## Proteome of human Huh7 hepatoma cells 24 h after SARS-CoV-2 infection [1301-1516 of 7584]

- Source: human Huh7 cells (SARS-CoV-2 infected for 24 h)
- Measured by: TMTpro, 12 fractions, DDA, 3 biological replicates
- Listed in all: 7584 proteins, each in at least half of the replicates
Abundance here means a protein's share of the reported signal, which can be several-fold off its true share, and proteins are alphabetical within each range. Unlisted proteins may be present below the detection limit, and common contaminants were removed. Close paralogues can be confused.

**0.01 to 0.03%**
gene,matched species
AAAS,Homo sapiens
ACAD11,Homo sapiens
ACBD3,Homo sapiens
ACTR1A,Homo sapiens
ADD3,Homo sapiens
ADNP,Homo sapiens
AKAP1,Homo sapiens
AKR1B1,Homo sapiens
ALDH5A1,Homo sapiens
ALG1,Homo sapiens
ANAPC7,Homo sapiens
ANXA7,Homo sapiens
AP1M1,Homo sapiens
AP2A2,Homo sapiens
AP3B1,Homo sapiens
AP3D1,Homo sapiens
AQR,Homo sapiens
ARPC1A,Homo sapiens
ARPC1B,Homo sapiens
ARPC5,Homo sapiens
ASGR2,Homo sapiens
ATAD2,Homo sapiens
ATP6V1C1,Homo sapiens
ATXN10,Homo sapiens
CASK,Homo sapiens
CBS,Homo sapiens
CD2AP,Homo sapiens
CD63,Homo sapiens
CDK2,Homo sapiens
CDV3,Homo sapiens
CLU,Homo sapiens
CNDP2,Homo sapiens
CNP,Homo sapiens
CNPY3,Homo sapiens
COLGALT1,Homo sapiens
CPNE1,Homo sapiens
CPSF2,Homo sapiens
CSK,Homo sapiens
CSNK2B,Homo sapiens
CYBA,Homo sapiens
DDX20,Homo sapiens
DDX39B,Homo sapiens
DDX56,Homo sapiens
DHRS4,Homo sapiens
DHRS7,Homo sapiens
DHX37,Homo sapiens
DNAJC1,Homo sapiens
DNAJC13,Homo sapiens
DNAJC19,Homo sapiens
DSG2,Homo sapiens
DSTN,Homo sapiens
EARS2,Homo sapiens
ECI1,Homo sapiens
EIF2A,Homo sapiens
EIF3J,Homo sapiens
EIF3K,Homo sapiens
ELMOD2,Homo sapiens
ELOB,Homo sapiens
ELOC,Homo sapiens
EPHA2,Homo sapiens
ESD,Homo sapiens
FDPS,Homo sapiens
FERMT2,Homo sapiens
FKBP2,Homo sapiens
FTH1,Homo sapiens
GAA,Homo sapiens
GAK,Homo sapiens
GALNT2,Homo sapiens
GCC2,Homo sapiens
GCSH,Homo sapiens
GGCX,Homo sapiens
GGH,Homo sapiens
GIGYF2,Homo sapiens
GK,Homo sapiens
GLOD4,Homo sapiens
GLYR1,Homo sapiens
GORASP2,Homo sapiens
GTF3C4,Homo sapiens
HBS1L,Homo sapiens
HDHD5,Homo sapiens
HNRNPH2,Homo sapiens
IKBIP,Homo sapiens
IPO4,Homo sapiens
IPO9,Homo sapiens
ISOC1,Homo sapiens
ITGA6,Homo sapiens
KDM2A,Homo sapiens
KIF4A,Homo sapiens
L1RE1,Homo sapiens
LACTB,Homo sapiens
LIN28B,Homo sapiens
LSM6,Homo sapiens
LUC7L2,Homo sapiens
MAD2L1,Homo sapiens
MAGED2,Homo sapiens
MAT2B,Homo sapiens
MCMBP,Homo sapiens
MCTS1,Homo sapiens
MGAT1,Homo sapiens
MMAB,Homo sapiens
MORF4L1,Homo sapiens
MRPL12,Homo sapiens
MRPL13,Homo sapiens
MRPL46,Homo sapiens
MRPS28,Homo sapiens
MRPS31,Homo sapiens
MRPS5,Homo sapiens
MTCH1,Homo sapiens
MYO1D,Homo sapiens
NACA,Homo sapiens
NANS,Homo sapiens
NAPA,Homo sapiens
NDUFB4,Homo sapiens
NEU1,Homo sapiens
NFS1,Homo sapiens
NMT1,Homo sapiens
NOL10,Homo sapiens
NPC2,Homo sapiens
NSA2,Homo sapiens
NSD2,Homo sapiens
NUCB1,Homo sapiens
NUP88,Homo sapiens
NXF1,Homo sapiens
OGT,Homo sapiens
OSBP,Homo sapiens
OXA1L,Homo sapiens
PABPC1,Homo sapiens
PAF1,Homo sapiens
PARD3,Homo sapiens
PCM1,Homo sapiens
PCMT1,Homo sapiens
PCNP,Homo sapiens
PDIA5,Homo sapiens
PDZK1,Homo sapiens
PGM2,Homo sapiens
PGM3,Homo sapiens
PLD3,Homo sapiens
PLOD1,Homo sapiens
PLOD2,Homo sapiens
POLDIP3,Homo sapiens
POP1,Homo sapiens
PPAN,Homo sapiens
PPAT,Homo sapiens
PPP1CA,Homo sapiens
PPP1R10,Homo sapiens
PPP6C,Homo sapiens
PRPF31,Homo sapiens
PRRC1,Homo sapiens
PRXL2A,Homo sapiens
PSMA5,Homo sapiens
PSMB6,Homo sapiens
PSMB7,Homo sapiens
PSMD7,Homo sapiens
PSME2,Homo sapiens
PTCD3,Homo sapiens
PTGES2,Homo sapiens
PTMS,Homo sapiens
RAB10,Homo sapiens
RAB2A,Homo sapiens
RAB35,Homo sapiens
RAB3GAP2,Homo sapiens
RAVER1,Homo sapiens
RBM26,Homo sapiens
RBM34,Homo sapiens
RBM8A,Homo sapiens
RCL1,Homo sapiens
RFC5,Homo sapiens
RHOA,Homo sapiens
RPL36A,Homo sapiens
RPL7L1,Homo sapiens
RRP15,Homo sapiens
RRP9,Homo sapiens
RTRAF,Homo sapiens
S,Severe acute respiratory syndrome coronavirus 2
SEC16A,Homo sapiens
SEC62,Homo sapiens
SFN,Homo sapiens
SLC12A2,Homo sapiens
SLC25A15,Homo sapiens
SNRPA,Homo sapiens
SNU13,Homo sapiens
SNX5,Homo sapiens
SORD,Homo sapiens
SRM,Homo sapiens
SRP54,Homo sapiens
SRRM1,Homo sapiens
SRSF5,Homo sapiens
SSR1,Homo sapiens
STX18,Homo sapiens
SYAP1,Homo sapiens
TAGLN2,Homo sapiens
TEX10,Homo sapiens
TM9SF3,Homo sapiens
TMA7,Homo sapiens
TMED4,Homo sapiens
TMEM97,Homo sapiens
TNPO3,Homo sapiens
TOMM20,Homo sapiens
TOR1AIP1,Homo sapiens
TSPAN6,Homo sapiens
TTC1,Homo sapiens
TXLNA,Homo sapiens
UBA6,Homo sapiens
UBE2O,Homo sapiens
UBE2V1,Homo sapiens
UNC45A,Homo sapiens
UQCRFS1,Homo sapiens
VAT1,Homo sapiens
VPS26A,Homo sapiens
VWA8,Homo sapiens
WDR46,Homo sapiens
XPOT,Homo sapiens
XRCC1,Homo sapiens
YARS2,Homo sapiens
YTHDF2,Homo sapiens
ZMYND8,Homo sapiens